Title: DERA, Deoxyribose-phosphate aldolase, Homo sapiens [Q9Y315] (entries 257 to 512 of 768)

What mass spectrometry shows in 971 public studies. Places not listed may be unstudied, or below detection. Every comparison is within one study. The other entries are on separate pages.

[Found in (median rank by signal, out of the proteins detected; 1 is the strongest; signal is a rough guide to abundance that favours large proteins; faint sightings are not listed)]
• UPMD2 cells  rank 1600 of 3200 (1 study)
• RD cells  rank 2500 of 7700 (2 studies, 1800 to 3200)
• synovial fibroblasts  rank 2200 of 6000 (1 study)
• SK-MEL-2 cells  rank 2300 of 6600 (1 study)
• N/TERT keratinocytes  rank 1900 of 4700 (1 study)
• SIG-M5 cells  rank 2200 of 5800 (1 study)
• DLD-1 cells  rank 2500 of 7800 (4 studies, 2100 to 2900)
• ovarian tumor  rank 2400 of 7300 (3 studies, 2100 to 2600)
• liver sinusoidal endothelial cells  rank 2400 of 6800 (1 study)
• CD8+ T cells  rank 1500 of 2900 (1 study)
• HGEK-16 gingival keratinocytes (Homo sapiens with Aggregatibacter aphrophilus with Aggregatibacter actinomycetemcomitans)  rank 1700 of 3300 (1 study)
• proximal tubular epithelial cells  rank 2300 of 6400 (1 study)
• dentate gyrus  rank 2000 of 4900 (1 study)
• brain  rank 2200 of 5700 (2 studies, 1100 to 3300)
• brain endothelial cells  rank 2700 of 8500 (1 study)
• urothelial cells  rank 2500 of 7500 (1 study)
• HAP1 cells  rank 2400 of 7100 (11 studies, middle half 2000 to 2600)
• granulosa cells  rank 2000 of 4600 (3 studies, 1700 to 3000)
• embryonic stem cells  rank 2600 of 8100 (4 studies, 1800 to 3100)
• internal thoracic artery endothelial cells  rank 1600 of 3000 (1 study)
• KGN cells  rank 1900 of 4100 (3 studies, 1500 to 2000)
• HMEC-1 cells  rank 1700 of 3300 (1 study)
• C-28/I2 cells  rank 1800 of 3800 (1 study)
• hepatic progenitor cells  rank 1700 of 3400 (1 study)
• esophagus  rank 2000 of 4700 (2 studies, 1700 to 2300)
• UPMM2 cells  rank 1600 of 3000 (1 study)
• PSN1 cells  rank 2800 of 8900 (1 study)
• gastric cancer cell lines  rank 2500 of 7500 (1 study)
• D283 Med cells  rank 2900 of 9600 (1 study)
• olfactory neuroepithelial cells  rank 1600 of 2900 (1 study)
• iPSC-derived neurons  rank 2500 of 7500 (4 studies, 990 to 4400)
• liver spheroids  rank 2300 of 5900 (1 study)
• Kasumi-1 cells  rank 2000 of 4500 (3 studies, 1400 to 2400)
• umbilical vein endothelial cells  rank 2300 of 5900 (3 studies, 1400 to 2700)
• urothelial tumor cells  rank 1800 of 3700 (1 study)
• SEM cells  rank 2700 of 8100 (1 study)
• HGEK-16 gingival keratinocytes  rank 1600 of 3100 (1 study)
• JeKo-1 cells  rank 2200 of 5500 (1 study)
• Caco-2 cells (Homo sapiens with Severe acute respiratory syndrome coronavirus 2)  rank 2100 of 5100 (4 studies, 1400 to 2400)
• kidney endothelial cells  rank 2700 of 8500 (1 study)
• low-density neutrophils  rank 1700 of 3200 (1 study)
• MDA-MB-415 cells  rank 1900 of 4000 (1 study)
• mammary epithelial and breast cancer cell lines  rank 1900 of 4300 (1 study)
• ML-2 cells  rank 2300 of 5800 (1 study)
• intermediate monocytes  rank 1900 of 4100 (1 study)
• Flp-In T-REx 293 cells  rank 2700 of 8300 (1 study)
• SW480 cells  rank 2600 of 7400 (6 studies, 1400 to 4100)
• visceral adipose tissue  rank 1400 of 2400 (2 studies, 1300 to 1600)
• thyroid  rank 1400 of 2200 (1 study)
• thoracic aorta  rank 2500 of 6800 (1 study)
• neural progenitor cells  rank 2500 of 7300 (3 studies, 2500 to 2800)
• PNT1A cells  rank 2200 of 5300 (1 study)
• pancreatic stroma  rank 2200 of 5300 (1 study)
• LUHMES cells  rank 2100 of 4700 (2 studies, 1500 to 2600)
• GP2d cells  rank 2400 of 6200 (1 study)
• NALM-6 cells  rank 2700 of 8100 (1 study)
• LPS141 cells  rank 2400 of 6600 (1 study)
• QBI-293 cells  rank 2500 of 7000 (1 study)
• MCF7 and T47D cells  rank 2600 of 7400 (1 study)
• SK-OV-3 cells  rank 2100 of 4800 (3 studies, 1900 to 2800)
• MKL-1 cells (Homo sapiens with Merkel cell polyomavirus)  rank 1900 of 3900 (1 study)
• MelJuSo cells  rank 2100 of 5000 (2 studies, 2000 to 2300)
• HepG2 cells  rank 2300 of 6000 (20 studies, middle half 1800 to 2600)
• monocytes  rank 1700 of 3000 (3 studies, 1100 to 1900)
• foreskin fibroblasts  rank 2600 of 7200 (1 study)
• urothelial cells (Homo sapiens with BK polyomavirus)  rank 2600 of 7500 (1 study)
• ME-1 cells  rank 2300 of 5800 (1 study)
• THP-1 cells  rank 2300 of 5900 (13 studies, middle half 2000 to 2600)
• SK-N-SH cells (Homo sapiens with Severe acute respiratory syndrome coronavirus 2)  rank 2100 of 4600 (1 study)
• sputum  rank 1600 of 2600 (1 study)
• KM12 cells  rank 2300 of 5500 (2 studies, 2000 to 2600)
• oocytes  rank 1300 of 1900 (1 study)
• OCI-Ly1 cells  rank 2700 of 7900 (1 study)
• UM-UC-3 cells  rank 1700 of 3100 (1 study)
• 1411H cells  rank 1400 of 2100 (1 study)
• ECRF24 cells  rank 1800 of 3300 (1 study)
• THP-1 macrophages (Homo sapiens with Vaccinia virus)  rank 2600 of 7200 (1 study)
• U2OS cells  rank 2500 of 6500 (14 studies, middle half 2200 to 2900)
• THP-1 cells (Homo sapiens with Semliki Forest virus)  rank 2200 of 4900 (1 study)
• pericytes (Homo sapiens with Human immunodeficiency virus 1 with Severe acute respiratory syndrome coronavirus 2)  rank 2500 of 6500 (1 study)
• skeletal muscle  rank 2100 of 4700 (3 studies, 2000 to 2900)
• H1944 cells  rank 1600 of 2700 (1 study)
• HMC3 cells  rank 2800 of 8100 (2 studies, 2100 to 3500)
• NCI-H292 cells  rank 1400 of 2000 (1 study)
• SU.86.86 cells  rank 2800 of 7900 (1 study)
• colon goblet cells  rank 2600 of 6800 (1 study)
• T2 cells  rank 2100 of 4700 (1 study)
• LM3 cells  rank 2300 of 5300 (1 study)
• monocyte-derived dendritic cells  rank 1400 of 2100 (1 study)
• subcutaneous adipose tissue  rank 2000 of 3900 (3 studies, 1200 to 2100)
• CD34+ bone marrow cells  rank 2000 of 4100 (1 study)
• HPB-ALL cells  rank 1800 of 3200 (1 study)
• glioma stem cells  rank 2900 of 8500 (2 studies, 2400 to 3300)
• meninges  rank 1600 of 2800 (2 studies, 1600 to 1700)
• cartilage chondrocytes  rank 1700 of 3100 (1 study)
• prostate cancer cells  rank 3100 of 9600 (1 study)
• KCNR cells  rank 2900 of 8700 (1 study)
• pericytes (Homo sapiens with Severe acute respiratory syndrome coronavirus 2)  rank 2500 of 6500 (1 study)
• OCI-AML5 cells  rank 2400 of 5900 (1 study)
• A431/CCKBR cells  rank 1900 of 3500 (1 study)
• sonicate fluid  rank 1700 of 2700 (1 study)
• MUTZ-3 cells  rank 2000 of 4200 (1 study)
• Ewing sarcoma xenograft tumors (Homo sapiens with Mus musculus)  rank 2400 of 5600 (1 study)
• skull bone marrow  rank 2100 of 4300 (1 study)
• cerebral organoids  rank 2500 of 6100 (7 studies, 1500 to 3600)
• iPSC-derived neural cells  rank 2900 of 8300 (1 study)
• SD-1 cells  rank 2400 of 5700 (1 study)
• SUM159PT cells  rank 2400 of 5600 (5 studies, 1200 to 3100)
• sperm  rank 2200 of 5000 (5 studies, 1000 to 3500)
• NCI-H2030 cells  rank 2400 of 5600 (2 studies, 1900 to 2900)
• pancreatic neuroendocrine neoplasm  rank 2700 of 7000 (1 study)
• ABC-1 cells  rank 1800 of 3300 (1 study)
• iPSC-derived endothelial cells  rank 2600 of 6700 (1 study)
• ileum  rank 1900 of 3500 (1 study)
• anterior lens capsule  rank 2400 of 5500 (1 study)
• thrombus  rank 1500 of 2300 (1 study)
• SUP-T1 cells  rank 1700 of 2700 (2 studies, 1300 to 2000)
• peripheral blood leukemia cells  rank 2400 of 5600 (3 studies, 2300 to 2600)
• cortical organoids  rank 2200 of 4800 (3 studies, 1700 to 3200)
• meningioma  rank 1500 of 2100 (1 study)
• EOL-1 cells  rank 2500 of 5900 (1 study)
• Mast97 cells  rank 3000 of 8700 (1 study)
• H4 cells  rank 2300 of 5100 (1 study)
• medulloblastoma  rank 2800 of 7700 (2 studies, 2500 to 3200)
• Merkel cell carcinoma xenograft tumor (Homo sapiens with Mus musculus)  rank 3300 of 11000 (1 study)
• differentiated neural progenitor cells  rank 2500 of 5900 (1 study)
• NT2-D1 cells  rank 2200 of 4800 (1 study)
• SNU-423 cells  rank 2600 of 6600 (1 study)
• MCF10A cells  rank 2700 of 6800 (6 studies, 1100 to 4300)
• H9 embryonic stem cells  rank 2200 of 4600 (1 study)
• iPSC-derived myoblasts  rank 2500 of 5700 (1 study)
• brain microvascular endothelial cells  rank 2300 of 4900 (5 studies, 2000 to 3000)
• BE(2)-C cells  rank 2800 of 7400 (1 study)
• OE33 cells  rank 2400 of 5500 (1 study)
• coronary artery endothelial cells  rank 2000 of 3900 (4 studies, 1400 to 2600)
• iPSC-derived podocytes  rank 1900 of 3400 (1 study)
• endothelial cells  rank 2200 of 4300 (1 study)
• MDA-MB-231 cells  rank 2300 of 5100 (23 studies, middle half 1900 to 2600)
• Ewing sarcoma cells  rank 2800 of 7300 (1 study)
• H1299 cells  rank 2800 of 7300 (3 studies, 2700 to 4500)
• iPSC-derived retinal pigment epithelium  rank 2900 of 7600 (1 study)
• Caco-2 cells  rank 2400 of 5200 (5 studies, 1700 to 3700)
• BT40 cells  rank 2200 of 4600 (1 study)
• cancer cell lines  rank 2800 of 6900 (2 studies, 1900 to 3600)
• MRC-5 cells  rank 2500 of 5900 (1 study)
• A673 cells  rank 2500 of 5900 (2 studies, 2200 to 2900)
• HT-1080 cells  rank 2700 of 6600 (4 studies, 1800 to 3300)
• UPMM3 cells  rank 1900 of 3200 (1 study)
• induced regulatory T cells  rank 2000 of 3500 (1 study)
• HFF-1 cells  rank 2400 of 5400 (3 studies, 2100 to 2600)
• skin fibroblasts  rank 2200 of 4400 (7 studies, 1600 to 4300)
• KBM-7 cells  rank 2900 of 7500 (1 study)
• placenta  rank 1700 of 2500 (1 study)
• Caki-2 cells  rank 1900 of 3300 (1 study)
• exocrine pancreas parenchyma  rank 1600 of 2500 (1 study)
• Tig120 fibroblasts  rank 2000 of 3500 (1 study)
• MRC-5 cells (Homo sapiens with Simian adenovirus Y25 with Severe acute respiratory syndrome coronavirus 2)  rank 2600 of 5900 (1 study)
• AML cells  rank 2600 of 5800 (4 studies, 1700 to 2900)
• OVCAR-3 cells  rank 3100 of 8700 (2 studies, 2300 to 3900)
• HCT-15 cells  rank 2500 of 5400 (1 study)
• giant cell tumor of bone cells  rank 2800 of 7000 (1 study)
• colon  rank 2200 of 4400 (5 studies, 1900 to 2300)
• osteoblasts  rank 2800 of 7100 (1 study)
• myocardium  rank 1800 of 2800 (1 study)
• TT cells  rank 3000 of 8100 (1 study)
• prostate cancer organoids  rank 2900 of 7100 (1 study)
• LS174T cells  rank 2300 of 4700 (2 studies, 2300 to 2400)
• hepatocyte-like cells  rank 1900 of 3300 (1 study)
• AC16 cells (Homo sapiens with Severe acute respiratory syndrome coronavirus 2)  rank 2200 of 4400 (1 study)
• OE19 cells  rank 1900 of 3200 (1 study)
• urothelial tumoroids  rank 2100 of 3800 (1 study)
• DKFZ-BT40 cells  rank 2600 of 5600 (1 study)
• SKM-1 cells  rank 2600 of 6000 (1 study)
• urinary bladder  rank 2300 of 4600 (1 study)
• iris  rank 1800 of 2800 (1 study)
• ARPE-19 cells  rank 2800 of 6600 (2 studies, 2600 to 2900)
• kidney organoids  rank 2100 of 3800 (2 studies, 2000 to 2300)
• KYSE-270 cells  rank 3100 of 8300 (1 study)
• meibomian gland carcinoma cells  rank 2100 of 3800 (1 study)
• U251 cells  rank 2500 of 5400 (1 study)
• colon organoids  rank 2500 of 5400 (2 studies, 2300 to 2800)
• honeycomb cyst airway  rank 2100 of 3500 (1 study)
• brown adipocytes  rank 1900 of 3100 (1 study)
• fibroblasts  rank 2800 of 6800 (5 studies, 1800 to 4700)
• colon mucosa  rank 2300 of 4600 (2 studies, 2200 to 2500)
• mesenchymal stem cells  rank 2400 of 4800 (4 studies, 1700 to 3300)
• LX-2 cells  rank 3000 of 7300 (2 studies)
• HEK293T cells  rank 2800 of 6400 (25 studies, middle half 2300 to 3900)
• bone marrow mesenchymal stem cells  rank 2200 of 4000 (3 studies, 1000 to 3200)
• occipital artery  rank 2300 of 4200 (1 study)
• T cells  rank 2300 of 4200 (4 studies, 1600 to 3100)
• HEK293 Flp-In cells  rank 3200 of 8400 (1 study)
• JHOC-5 cells  rank 2900 of 6900 (2 studies, 2300 to 3500)
• peripheral blood AML blasts  rank 2600 of 5500 (1 study)
• cancer-associated fibroblasts  rank 2900 of 6700 (2 studies, 1800 to 3900)
• CD8+ CAR-T cells  rank 2800 of 6400 (1 study)
• THP-1 cells (Homo sapiens with Mycobacterium marinum)  rank 2000 of 3100 (1 study)
• MOLT-16 cells  rank 2000 of 3400 (1 study)
• 293T cells (Homo sapiens with Severe acute respiratory syndrome coronavirus 2)  rank 3100 of 7600 (1 study)
• Jurkat cells  rank 2900 of 6700 (12 studies, middle half 2500 to 3100)
• medulloblastoma tumor  rank 3200 of 8300 (1 study)
• SK-N-BE(2) cells  rank 2900 of 6800 (2 studies, 2500 to 3300)
• mesangial cells  rank 2900 of 6800 (1 study)
• BT-549 cells  rank 3000 of 7000 (3 studies, 2600 to 3400)
• 293T cells  rank 3100 of 7600 (1 study)
• activated CD4+ T cells  rank 2100 of 3400 (1 study)
• PEER cells  rank 2100 of 3400 (1 study)
• T24 cells  rank 2700 of 5700 (3 studies, 1500 to 3000)
• A549-ACE2 cells (Homo sapiens with Severe acute respiratory syndrome coronavirus 2)  rank 2700 of 5700 (3 studies, 2100 to 2700)
• THP-1 macrophages  rank 2700 of 5500 (6 studies, 2500 to 3300)
• peripheral blood leukocytes  rank 2300 of 4100 (1 study)
• brainstem organoids  rank 2000 of 3000 (1 study)
• temporal artery  rank 2300 of 4200 (1 study)
• DKFZ-BT66 cells  rank 2800 of 5700 (1 study)
• melanoma tumor  rank 1900 of 2700 (1 study)
• C3A cells  rank 2100 of 3400 (1 study)
• head and neck squamous cell carcinoma tumor  rank 3500 of 9200 (1 study)
• colorectal tumor  rank 2600 of 5100 (4 studies, 2000 to 3600)
• SKOV3-IP1 cells  rank 2900 of 6300 (1 study)
• BJ-5ta cells  rank 3000 of 6400 (1 study)
• DAOY cells  rank 2800 of 5900 (2 studies)
• A549-ACE2 cells  rank 2800 of 5700 (3 studies, 2000 to 2800)
• HEK293 cells  rank 3100 of 6900 (33 studies, middle half 2300 to 3800)
• SW48 cells  rank 2200 of 3400 (1 study)
• colon cancer cells  rank 2900 of 6100 (1 study)
• RKO cells  rank 3000 of 6500 (6 studies, 2500 to 3800)
• Purkinje cells  rank 2200 of 3400 (1 study)
• telencephalic organoids  rank 2900 of 5900 (1 study)
• frontal lobe  rank 2000 of 3000 (1 study)
• H226 cells  rank 2100 of 3100 (1 study)
• HFF-1 cells (Homo sapiens with Human betaherpesvirus 5)  rank 2700 of 5100 (1 study)
• T-ALL cells  rank 3200 of 7500 (1 study)
• hematopoietic stem cells  rank 2200 of 3500 (1 study)
• coronary artery smooth muscle cells  rank 2300 of 3600 (2 studies, 2100 to 2400)
• RERF-LC-KJ cells  rank 2100 of 3300 (1 study)
• A2780 cells  rank 3200 of 7300 (3 studies, 2900 to 3600)
• hepatocyte spheroids  rank 2100 of 3100 (2 studies)
• transplanted colon organoids  rank 2600 of 4700 (1 study)
• OCI-AML3 cells  rank 2900 of 6000 (1 study)
• OMM2.5 cells  rank 2200 of 3400 (1 study)
• adipocytes  rank 2300 of 3700 (2 studies, 1700 to 2900)
• keratinocytes  rank 2500 of 4300 (3 studies, 2100 to 2600)
• WaGa cells (Homo sapiens with Merkel cell polyomavirus)  rank 2400 of 4200 (1 study)
• SCC13 cells  rank 2500 of 4400 (1 study)
• ERα-CALUX cells  rank 2600 of 4700 (1 study)
• bile duct  rank 2600 of 4600 (1 study)
• LNCaP cells  rank 3000 of 6300 (3 studies, 2900 to 4200)
• KG-1a cells  rank 2900 of 6000 (1 study)
• LNCaP AI cells  rank 3100 of 6700 (1 study)
• HaCaT cells (Homo sapiens with Human alphaherpesvirus 1)  rank 2900 of 5800 (1 study)
• femoral artery  rank 2300 of 3600 (1 study)
• temporal lobe  rank 2400 of 3800 (1 study)
• pluripotent stem cell-derived neurons  rank 2400 of 4100 (1 study)
• MCF-7 cells  rank 3100 of 6400 (21 studies, middle half 1900 to 3300)
• pelvis bone marrow  rank 2800 of 5500 (1 study)
• Burkitt lymphoma tumor  rank 2700 of 4900 (1 study)